# opgG – Glucans biosynthesis protein G in Pseudomonas aeruginosa

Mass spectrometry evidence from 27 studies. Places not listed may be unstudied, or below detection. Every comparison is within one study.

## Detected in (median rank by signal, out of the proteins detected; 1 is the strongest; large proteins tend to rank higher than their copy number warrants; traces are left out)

cultured cells (Pseudomonas aeruginosa with Pseudomonas phage WCHPA-P1)  rank 180 of 3400 (1 study)
cultured cells (Pseudomonas aeruginosa with Pseudomonas phage phiKZ)  rank 270 of 3000 (2 studies, 260 to 280)
cultured cells  rank 300 of 2600 (20 studies, middle half 260 to 420)
intracellular in epithelial cells (Pseudomonas aeruginosa with Homo sapiens)  rank 460 of 4200 (1 study)
pellicle biofilm  rank 510 of 1800 (1 study)

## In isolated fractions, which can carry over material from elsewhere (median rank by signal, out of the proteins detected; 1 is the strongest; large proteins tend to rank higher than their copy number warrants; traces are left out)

cultured cells, cell surface  rank 41 of 930 (1 study)
cultured cells, extracellular vesicles  rank 140 of 1500 (2 studies, 130 to 140)
cultured cells, soluble fraction  rank 440 of 2200 (1 study)
cultured cells, membranes  rank 660 of 3600 (1 study)